ANK2 (Ankyrin 2), Felis catus

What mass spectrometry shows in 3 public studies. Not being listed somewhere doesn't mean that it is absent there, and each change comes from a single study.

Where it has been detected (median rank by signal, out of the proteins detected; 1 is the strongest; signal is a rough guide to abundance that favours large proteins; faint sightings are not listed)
* brain	#34 of 1300 (1 study)
* renal medulla	#570 of 2400 (1 study)
* oocytes	#1600 of 3200 (1 study)
* renal cortex	#1600 of 2600 (1 study)